Arabidopsis thaliana HEN2 DExH-box ATP-dependent RNA helicase DExH10 [Q9ZVW2]

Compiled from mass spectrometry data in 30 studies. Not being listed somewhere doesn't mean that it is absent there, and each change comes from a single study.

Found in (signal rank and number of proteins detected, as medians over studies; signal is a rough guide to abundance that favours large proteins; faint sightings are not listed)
- cell suspension culture | rank 1600 of 4800 (1 study)
- mature pollen | rank 1500 of 3700 (1 study)
- root | rank 2000 of 6600 (5 studies, 1700 to 2900)
- cultured cells | rank 1800 of 3500 (3 studies, 1100 to 1900)
- seed | rank 2900 of 7800 (1 study)
- whole plant | rank 2400 of 4800 (4 studies, 1500 to 5900)
- seedling | rank 2700 of 5400 (8 studies, middle half 2500 to 3300)
- shoot | rank 2500 of 4400 (3 studies, 2300 to 2700)

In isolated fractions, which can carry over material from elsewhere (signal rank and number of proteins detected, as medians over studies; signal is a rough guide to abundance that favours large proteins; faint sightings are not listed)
- cell suspension culture, soluble fraction | rank 1300 of 6000 (1 study)

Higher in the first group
- Arabidopsis thaliana suspension cell cultures; phosphate vs phosphate-starved: 1.5× (n=4)
- seeds of Arabidopsis thaliana accession Cvi-0; imbibed (48 h) vs after-ripened seeds, monosomal fraction: 2× (n=3)
- Arabidopsis thaliana plants; nitrogen starvation vs control with nitrogen, in atg5 knockout: 1.6× (n=4)

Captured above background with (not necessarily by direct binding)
- anti-GFP pull-downs from nuclear extracts of induced inflorescences of Arabidopsis thaliana pSPL:SPL-GFP pAP1:AP1-GR ap1 cal plants at 9 days after induction vs nuclear extracts of induced inflorescences of Arabidopsis thaliana pSPL:SPL-GFP pAP1:AP1-GR ap1 cal plants at 9 days after induction; SPL-GFP anti-GFP pull-down vs input: 5.8× (n=4)
- streptavidin pull-downs from 10-day-old Arabidopsis thaliana seedlings; ACINUS-TurboID vs TurboID-YFP control: 2.9× (n=3)
- streptavidin pull-downs from 10-day-old Arabidopsis thaliana seedlings; PININ-TurboID vs TurboID-YFP control: 3.1× (n=3)
- click-enriched newly synthesized proteins from Arabidopsis thaliana seedlings; AHA-labelled click enrichment vs no-AHA control: 2.4× (n=4)
- streptavidin pull-downs from biotin-treated Arabidopsis thaliana seedlings expressing TurboID fusions; RSB-TurboID pull-down vs YFP-TurboID control: 5.2× (n=3)
- GFP-trap pull-downs from nuclei of Arabidopsis thaliana shoot tissue; CHR4 pull-down vs YFP alone: 4.4× (n=3)